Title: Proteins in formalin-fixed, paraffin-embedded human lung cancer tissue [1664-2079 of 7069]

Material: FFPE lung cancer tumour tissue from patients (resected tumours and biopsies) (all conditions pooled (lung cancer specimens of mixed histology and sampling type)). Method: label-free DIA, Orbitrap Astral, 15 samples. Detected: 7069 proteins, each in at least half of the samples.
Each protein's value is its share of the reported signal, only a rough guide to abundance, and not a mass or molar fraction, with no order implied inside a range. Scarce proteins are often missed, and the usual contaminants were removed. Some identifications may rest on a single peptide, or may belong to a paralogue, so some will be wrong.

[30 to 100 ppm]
symbol	protein name
ABCE1	ATP-binding cassette sub-family E member 1
ABHD11	sn-1-specific diacylglycerol lipase ABHD11
ABI3	ABI gene family member 3
ABI3BP	Target of Nesh-SH3
ACAD9	Complex I assembly factor ACAD9, mitochondrial
ACIN1	Apoptotic chromatin condensation inducer in the nucleus
ACOT13	Acyl-coenzyme A thioesterase 13
ACOT7	Cytosolic acyl coenzyme A thioester hydrolase
ACSL1	Long-chain-fatty-acid--CoA ligase 1
ACSL3	Fatty acid CoA ligase Acsl3
ADA	Adenosine deaminase
AEBP1	Adipocyte enhancer-binding protein 1
AIP	AH receptor-interacting protein
AMFR	E3 ubiquitin-protein ligase AMFR
AMPD2	AMP deaminase 2
ANKLE2	Ankyrin repeat and LEM domain-containing protein 2
ANP32E	Acidic leucine-rich nuclear phosphoprotein 32 family member E
ANTXR1	Anthrax toxin receptor 1
AP1G1	AP-1 complex subunit gamma-1
APOBR	Apolipoprotein B receptor
APPL1	DCC-interacting protein 13-alpha
ARG1	Arginase-1
ARHGAP18	Rho GTPase-activating protein 18
ARHGAP25	Rho GTPase-activating protein 25
ARHGEF2	Rho guanine nucleotide exchange factor 2
ARHGEF6	Rho guanine nucleotide exchange factor 6
ARPP19	cAMP-regulated phosphoprotein 19
ASB6	Ankyrin repeat and SOCS box protein 6
ASTN2	Astrotactin-2
ATG12	Ubiquitin-like protein ATG12
ATP6V1C1	V-type proton ATPase subunit C 1
ATP6V1H	V-type proton ATPase subunit H
BCL10	B-cell lymphoma/leukemia 10
BLOC1S2	Biogenesis of lysosome-related organelles complex 1 subunit 2
BOLA3	BolA-like protein 3
BROX	BRO1 domain-containing protein BROX
C18orf32	UPF0729 protein C18orf32
C19orf25	UPF0449 protein C19orf25
C4BPB	C4b-binding protein beta chain
C5orf24	UPF0461 protein C5orf24
C7orf50	chromosome 7 open reading frame 50
CA3	Carbonic anhydrase 3
CAB39	Calcium-binding protein 39
CAMK2D	Calcium/calmodulin-dependent protein kinase type II subunit delta
CASP6	Caspase-6
CCAR2	Cell cycle and apoptosis regulator protein 2
CCDC6	Coiled-coil domain-containing protein 6
CCDC9	Coiled-coil domain-containing protein 9
CCS	Copper chaperone for superoxide dismutase
CD207	C-type lectin domain family 4 member K
CD2BP2	CD2 antigen cytoplasmic tail-binding protein 2
CD46	Membrane cofactor protein
CD82	CD82 antigen
CD99	CD99 antigen
CDC23	Cell division cycle protein 23 homolog
CDC42BPA	Serine/threonine-protein kinase MRCK alpha
CDC5L	Cell division cycle 5-like protein
CDC73	Parafibromin
CHMP1A	Charged multivesicular body protein 1a
CHST14	Carbohydrate sulfotransferase 14
CLIC3	Chloride intracellular channel protein 3
CMTR1	Cap-specific mRNA (nucleoside-2'-O-)-methyltransferase 1
CNOT2	CCR4-NOT transcription complex subunit 2
CNP	2',3'-cyclic-nucleotide 3'-phosphodiesterase
COG4	Conserved oligomeric Golgi complex subunit 4
COL4A5	Collagen alpha-5(IV) chain
COLGALT1	Procollagen galactosyltransferase 1
COMMD2	COMM domain-containing protein 2
COPZ1	Coatomer subunit zeta-1
COQ9	Ubiquinone biosynthesis protein COQ9, mitochondrial
CPSF6	Cleavage and polyadenylation specificity factor subunit 6
CPSF7	Cleavage and polyadenylation specificity factor subunit 7
CPVL	Probable serine carboxypeptidase CPVL
CRLF1	Cytokine receptor-like factor 1
CRYL1	Lambda-crystallin homolog
CSNK2A1	Casein kinase II subunit alpha
CST3	Cystatin-C
CTSL	Procathepsin L
CYFIP1	Cytoplasmic FMR1-interacting protein 1
CYP1B1	Cytochrome P450 1B1
CYP2S1	Cytochrome P450 2S1
DAG1	Dystroglycan 1
DCP1B	mRNA-decapping enzyme 1B
DCPS	m7GpppX diphosphatase
DCTN3	Dynactin subunit 3
DDX10	Probable ATP-dependent RNA helicase DDX10
DDX19A	ATP-dependent RNA helicase DDX19A
DDX23	Probable ATP-dependent RNA helicase DDX23
DDX28	Probable ATP-dependent RNA helicase DDX28
DDX6	Probable ATP-dependent RNA helicase DDX6
DEK	Protein DEK
DERA	Deoxyribose-phosphate aldolase
DHRS4	Dehydrogenase/reductase SDR family member 4
DNAJC3	DnaJ homolog subfamily C member 3
DNAJC8	DnaJ homolog subfamily C member 8
DNM1L	Dynamin-1-like protein
DPP3	Dipeptidyl peptidase 3
DTYMK	Thymidylate kinase
DUS2	tRNA-dihydrouridine(20) synthase [NAD(P)+]-like
DUSP3	Dual specificity protein phosphatase 3
ECHDC1	Ethylmalonyl-CoA decarboxylase
EFEMP2	EGF-containing fibulin-like extracellular matrix protein 2
EFTUD2	116 kDa U5 small nuclear ribonucleoprotein component
EI24	Etoposide-induced protein 2.4 homolog
EIF3J	Eukaryotic translation initiation factor 3 subunit J
EIF4G2	Eukaryotic translation initiation factor 4 gamma 2
EMID1	EMI domain-containing protein 1
EPB41	Protein 4.1
ERAP1	Endoplasmic reticulum aminopeptidase 1
ERLIN2	Erlin-2
ESYT2	Extended synaptotagmin-2
ETF1	Eukaryotic peptide chain release factor subunit 1
EXOC5	Exocyst complex component 5
F11R	Junctional adhesion molecule A
F12	Coagulation factor XII
FAF2	FAS-associated factor 2
FAM177A1	Protein FAM177A1
FAM32A	Protein FAM32A
FARSA	Phenylalanine--tRNA ligase alpha subunit
FERMT2	Fermitin family homolog 2
FHIP1A	FHF complex subunit HOOK-interacting protein 1A
FN3KRP	Ketosamine-3-kinase
GALK1	Galactokinase
GALM	Galactose mutarotase
GBE1	1,4-alpha-glucan-branching enzyme
GBP2	Guanylate-binding protein 2
GCC1	GRIP and coiled-coil domain-containing protein 1
GGCT	Gamma-glutamylcyclotransferase
GLRX3	Glutaredoxin-3
GMDS	GDP-mannose 4,6 dehydratase
GMEB1	Glucocorticoid modulatory element-binding protein 1
GMFG	Glia maturation factor gamma
GNB1	Guanine nucleotide-binding protein G(I)/G(S)/G(T) subunit beta-1
GNG10	Guanine nucleotide-binding protein G(I)/G(S)/G(O) subunit gamma-10
GNS	N-acetylglucosamine-6-sulfatase
GOLPH3	Golgi phosphoprotein 3
GPR107	Protein GPR107
GRPEL1	GrpE protein homolog 1, mitochondrial
GTPBP3	5-taurinomethyluridine-[tRNA] synthase subunit GTPB3, mitochondrial
HACD3	Very-long-chain (3R)-3-hydroxyacyl-CoA dehydratase 3
HAGH	Hydroxyacylglutathione hydrolase, mitochondrial
HBG2	Hemoglobin subunit gamma-2
HDHD3	Haloacid dehalogenase-like hydrolase domain-containing protein 3
HEXA	Beta-hexosaminidase subunit alpha
HINT2	Adenosine 5'-monophosphoramidase HINT2
HS1BP3	HCLS1-binding protein 3
HSPB8	Heat shock protein beta-8
IAH1	Isoamyl acetate-hydrolyzing esterase 1 homolog
IDE	Insulin-degrading enzyme
IDH3B	Isocitrate dehydrogenase [NAD] subunit beta, mitochondrial
IDH3G	Isocitrate dehydrogenase [NAD] subunit gamma, mitochondrial
IGF2BP2	Insulin-like growth factor 2 mRNA-binding protein 2
IGFBP3	Insulin-like growth factor-binding protein 3
IGHV2-26	Immunoglobulin heavy variable 2-26
IGLV2-8	Immunoglobulin lambda variable 2-8
IKBKG	NF-kappa-B essential modulator
IL4I1	L-amino-acid oxidase
IMPDH2	Inosine-5'-monophosphate dehydrogenase 2
IRF4	Interferon regulatory factor 4
ISG15	Ubiquitin-like protein ISG15
ITGAM	Integrin alpha-M
KHNYN	Protein KHNYN
KIF5B	Kinesin-1 heavy chain
KIN	DNA/RNA-binding protein KIN17
KRAS	GTPase KRas
LBR	Delta(14)-sterol reductase LBR
LCN2	Neutrophil gelatinase-associated lipocalin
LDHD	Probable D-lactate dehydrogenase, mitochondrial
LIMA1	LIM domain and actin-binding protein 1
LIN7C	Protein lin-7 homolog C
LIPA	Lysosomal acid lipase/cholesteryl ester hydrolase
LMAN2L	VIP36-like protein
LMOD1	Leiomodin-1
LPCAT1	Lysophosphatidylcholine acyltransferase 1
LPCAT3	Lysophospholipid acyltransferase 5
LSAMP	Limbic system-associated membrane protein
LSM4	U6 snRNA-associated Sm-like protein LSm4
LTBP1	Latent-transforming growth factor beta-binding protein 1
LUZP1	Leucine zipper protein 1
LXN	Latexin
LYRM4	LYR motif-containing protein 4
MAVS	Mitochondrial antiviral-signaling protein
MB21D2	Nucleotidyltransferase MB21D2
MCM4	DNA replication licensing factor MCM4
MCRIP1	Mapk-regulated corepressor-interacting protein 1
MED14	Mediator of RNA polymerase II transcription subunit 14
MFAP2	Microfibrillar-associated protein 2
MGST2	Microsomal glutathione S-transferase 2
MIF4GD	MIF4G domain-containing protein
MISP3	Uncharacterized protein MISP3
MMP14	Matrix metalloproteinase-14
MMP2	72 kDa type IV collagenase
MPP7	MAGUK p55 subfamily member 7
MRC1	Macrophage mannose receptor 1
MRPL14	Large ribosomal subunit protein uL14m
MRPL40	Large ribosomal subunit protein mL40
MRPL47	Large ribosomal subunit protein uL29m
MRPL57	Large ribosomal subunit protein mL63
MRPS36	mitochondrial ribosomal protein S36
MTFR1L	Mitochondrial fission regulator 1-like
MTHFS	5-formyltetrahydrofolate cyclo-ligase
MTM1	Myotubularin
MX1	Interferon-induced GTP-binding protein Mx1
MXRA8	Matrix remodeling-associated protein 8
MYO1B	Unconventional myosin-Ib
MYO1G	Unconventional myosin-Ig
MZT2B	Mitotic-spindle organizing protein 2B
NAA15	N-alpha-acetyltransferase 15, NatA auxiliary subunit
NAGA	Alpha-N-acetylgalactosaminidase
NCAM2	Neural cell adhesion molecule 2
NCK2	Cytoplasmic protein NCK2
NDRG2	Protein NDRG2
NDUFAB1	Acyl carrier protein, mitochondrial
NDUFB11	NADH dehydrogenase [ubiquinone] 1 beta subcomplex subunit 11, mitochondrial
NDUFB3	NADH dehydrogenase [ubiquinone] 1 beta subcomplex subunit 3
NDUFS4	NADH dehydrogenase [ubiquinone] iron-sulfur protein 4, mitochondrial
NDUFS5	NADH dehydrogenase [ubiquinone] iron-sulfur protein 5
NDUFS7	NADH dehydrogenase [ubiquinone] iron-sulfur protein 7, mitochondrial
NDUFS8	NADH dehydrogenase [ubiquinone] iron-sulfur protein 8, mitochondrial
NDUFV3	NADH dehydrogenase [ubiquinone] flavoprotein 3, mitochondrial
NENF	Neudesin
NF2	Merlin
NIBAN1	Protein Niban 1
NIT1	Deaminated glutathione amidase
NIT2	Omega-amidase NIT2
NOD1	Nucleotide-binding oligomerization domain-containing protein 1
NOP58	Nucleolar protein 58
NOVA2	RNA-binding protein Nova-2
NR0B1	Nuclear receptor subfamily 0 group B member 1
NR3C1	Glucocorticoid receptor
NSUN2	RNA cytosine C(5)-methyltransferase NSUN2
NUB1	NEDD8 ultimate buster 1
NUDT9	ADP-ribose pyrophosphatase, mitochondrial
NUMA1	Nuclear mitotic apparatus protein 1
NXF1	Nuclear RNA export factor 1
OAT	Ornithine aminotransferase, mitochondrial
OLA1	Obg-like ATPase 1
OXCT1	Succinyl-CoA:3-ketoacid coenzyme A transferase 1, mitochondrial
OXSR1	Serine/threonine-protein kinase OSR1
PALM	Paralemmin-1
PAPSS2	Bifunctional 3'-phosphoadenosine 5'-phosphosulfate synthase 2
PARP14	Protein mono-ADP-ribosyltransferase PARP14
PARS2	Probable proline--tRNA ligase, mitochondrial
PAXX	Protein PAXX
PCNA	Proliferating cell nuclear antigen
PCYT1A	Choline-phosphate cytidylyltransferase A
PDCD10	Programmed cell death protein 10
PDHX	Pyruvate dehydrogenase protein X component, mitochondrial
PECR	Peroxisomal trans-2-enoyl-CoA reductase
PFDN1	Prefoldin subunit 1
PGK2	Phosphoglycerate kinase 2
PGM3	Phosphoacetylglucosamine mutase
PHF5A	PHD finger-like domain-containing protein 5A
PIN1	Peptidyl-prolyl cis-trans isomerase NIMA-interacting 1
PITRM1	Presequence protease, mitochondrial
PLEK	Pleckstrin
PLIN3	Perilipin-3
PLOD1	Procollagen-lysine,2-oxoglutarate 5-dioxygenase 1
PLOD2	Procollagen-lysine,2-oxoglutarate 5-dioxygenase 2
PLPBP	Pyridoxal phosphate homeostasis protein
PNP	Purine nucleoside phosphorylase
PNPT1	Polyribonucleotide nucleotidyltransferase 1, mitochondrial
PODN	Podocan
PPCS	Phosphopantothenate--cysteine ligase
PPIH	Peptidyl-prolyl cis-trans isomerase H
PPM1A	Protein phosphatase 1A
PPME1	Protein phosphatase methylesterase 1
PPP1CB	Serine/threonine-protein phosphatase PP1-beta catalytic subunit
PPP1R1B	Protein phosphatase 1 regulatory subunit 1B
PPP1R21	Protein phosphatase 1 regulatory subunit 21
PPP1R7	Protein phosphatase 1 regulatory subunit 7
PPP3CB	Serine/threonine-protein phosphatase 2B catalytic subunit beta isoform
PRG2	Bone marrow proteoglycan
PRKAG1	5'-AMP-activated protein kinase subunit gamma-1
PRMT9	Protein arginine N-methyltransferase 9
PROS1	Vitamin K-dependent protein S
PRPF40A	Pre-mRNA-processing factor 40 homolog A
PSAT1	Phosphoserine aminotransferase
PSMB5	Proteasome subunit beta type-5
PSMD12	26S proteasome non-ATPase regulatory subunit 12
PSMD4	26S proteasome non-ATPase regulatory subunit 4
PSMD9	26S proteasome non-ATPase regulatory subunit 9
PSPC1	Paraspeckle component 1
PSTPIP2	Proline-serine-threonine phosphatase-interacting protein 2
PTBP3	Polypyrimidine tract-binding protein 3
PTPMT1	Phosphatidylglycerophosphatase and protein-tyrosine phosphatase 1
PTPN1	Tyrosine-protein phosphatase non-receptor type 1
PTPN11	Tyrosine-protein phosphatase non-receptor type 11
PTPN23	Tyrosine-protein phosphatase non-receptor type 23
PTPN6	Tyrosine-protein phosphatase non-receptor type 6
PTPRC	Receptor-type tyrosine-protein phosphatase C
PUF60	Poly(U)-binding-splicing factor PUF60
PURB	Transcriptional regulator protein Pur-beta
QKI	KH domain-containing RNA-binding protein QKI
RAB18	Ras-related protein Rab-18
RAB21	Ras-related protein Rab-21
RAB25	Ras-related protein Rab-25
RAB27B	Ras-related protein Rab-27B
RAB5B	Ras-related protein Rab-5B
RABGGTA	Geranylgeranyl transferase type-2 subunit alpha
RABIF	Guanine nucleotide exchange factor MSS4
RAC2	Ras-related C3 botulinum toxin substrate 2
RAP2C	Ras-related protein Rap-2c
RBM14	RNA-binding protein 14
RECQL	ATP-dependent DNA helicase Q1
RECQL5	ATP-dependent DNA helicase Q5
RER1	Protein RER1
RFTN1	Raftlin
RNF213	E3 ubiquitin-protein ligase RNF213
RNPEP	Aminopeptidase B
RPA2	Replication protein A 32 kDa subunit
RPS6KA3	Ribosomal protein S6 kinase alpha-3
RTKN	Rhotekin
SACM1L	Phosphatidylinositol-3-phosphatase SAC1
SAFB	Scaffold attachment factor B1
SAMM50	Sorting and assembly machinery component 50 homolog
SAR1B	Small COPII coat GTPase SAR1B
SDAD1	Protein SDA1 homolog
SEC11C	Signal peptidase complex catalytic subunit SEC11C
SEC23B	Protein transport protein Sec23B
SEC24D	Protein transport protein Sec24D
SERPIND1	Heparin cofactor 2
SF3B1	Splicing factor 3B subunit 1
SFXN1	Sideroflexin-1
SFXN3	Sideroflexin-3
SH3GL1	Endophilin-A2
SH3GLB1	Endophilin-B1
SH3GLB2	Endophilin-B2
SH3KBP1	SH3 domain-containing kinase-binding protein 1
SIRT3	NAD-dependent protein deacetylase sirtuin-3, mitochondrial
SLC25A4	ADP/ATP translocase 1
SLC30A1	Proton-coupled zinc antiporter SLC30A1
SLC38A10	Solute carrier family 38 member 10
SLC41A3	Solute carrier family 41 member 3
SLC4A7	Sodium bicarbonate cotransporter 3
SLIRP	SRA stem-loop-interacting RNA-binding protein, mitochondrial
SMAD5	Mothers against decapentaplegic homolog 5
SMARCC2	SWI/SNF complex subunit SMARCC2
SMC6	Structural maintenance of chromosomes protein 6
SMU1	WD40 repeat-containing protein SMU1
SNAPIN	SNARE-associated protein Snapin
SNRNP200	U5 small nuclear ribonucleoprotein 200 kDa helicase
SNRPB2	U2 small nuclear ribonucleoprotein B''
SNRPC	U1 small nuclear ribonucleoprotein C
SNTB2	Beta-2-syntrophin
SNX5	Sorting nexin-5
SON	Protein SON
SPRYD4	SPRY domain-containing protein 4
SRPX	Sushi repeat-containing protein SRPX
SRRT	Serrate RNA effector molecule homolog
SRSF11	Serine/arginine-rich splicing factor 11
SSC5D	Soluble scavenger receptor cysteine-rich domain-containing protein SSC5D
STAT3	Signal transducer and activator of transcription 3
STING1	Stimulator of interferon genes protein
STK24	Serine/threonine-protein kinase 24
STK39	STE20/SPS1-related proline-alanine-rich protein kinase
STOML2	Stomatin-like protein 2, mitochondrial
STRAP	Serine-threonine kinase receptor-associated protein
STS	Steryl-sulfatase
STXBP2	Syntaxin-binding protein 2
SUDS3	Sin3 histone deacetylase corepressor complex component SDS3
SUMF2	Inactive C-alpha-formylglycine-generating enzyme 2
SWAP70	Switch-associated protein 70
TACSTD2	Tumor-associated calcium signal transducer 2
TAPBPL	Tapasin-related protein
TARS1	Threonine--tRNA ligase 1, cytoplasmic
TBCB	Tubulin-folding cofactor B
TBL3	Transducin beta-like protein 3
TCEA1	Transcription elongation factor A protein 1
TECR	Very-long-chain enoyl-CoA reductase
THBS2	Thrombospondin-2
THSD4	Thrombospondin type-1 domain-containing protein 4
THUMPD1	THUMP domain-containing protein 1
THYN1	Thymocyte nuclear protein 1
TIFA	TRAF-interacting protein with FHA domain-containing protein A
TIMM10	Mitochondrial import inner membrane translocase subunit Tim10
TIMM8A	Mitochondrial import inner membrane translocase subunit Tim8 A
TIMM9	Mitochondrial import inner membrane translocase subunit Tim9
TMEM11	Transmembrane protein 11, mitochondrial
TMEM41B	Transmembrane protein 41B
TNPO1	Transportin-1
TNS1	Tensin-1
TOMM70	Mitochondrial import receptor subunit TOM70
TOP2B	DNA topoisomerase 2-beta
TPST1	Protein-tyrosine sulfotransferase 1
TRAPPC3	Trafficking protein particle complex subunit 3
TRAPPC9	Trafficking protein particle complex subunit 9
TRIM25	E3 ubiquitin/ISG15 ligase TRIM25
TRIQK	Triple QxxK/R motif-containing protein
TTC1	Tetratricopeptide repeat protein 1
TWF1	Twinfilin-1
TYK2	Non-receptor tyrosine-protein kinase TYK2
UBA2	SUMO-activating enzyme subunit 2
UBA7	Ubiquitin-like modifier-activating enzyme 7
UBE2E2	Ubiquitin-conjugating enzyme E2 E2
UBE3A	Ubiquitin-protein ligase E3A
UBE4B	Ubiquitin conjugation factor E4 B
UBQLN1	Ubiquilin-1
UBXN1	UBX domain-containing protein 1
UCKL1	Uridine-cytidine kinase-like 1
UGT3A1	UDP-glucuronosyltransferase 3A1
UNK	RING finger protein unkempt homolog
USP7	Ubiquitin carboxyl-terminal hydrolase 7
UTRN	Utrophin
UVRAG	UV radiation resistance-associated gene protein
VILL	Villin-like protein
VPS16	Vacuolar protein sorting-associated protein 16 homolog
VPS41	Vacuolar protein sorting-associated protein 41 homolog
VRK1	Serine/threonine-protein kinase VRK1
VTI1B	Vesicle transport through interaction with t-SNAREs homolog 1B
WBP2	WW domain-binding protein 2
WDR18	WD repeat-containing protein 18
WDR82	WD repeat-containing protein 82
XPNPEP1	Xaa-Pro aminopeptidase 1
YAP1	Transcriptional coactivator YAP1
ZNF207	BUB3-interacting and GLEBS motif-containing protein ZNF207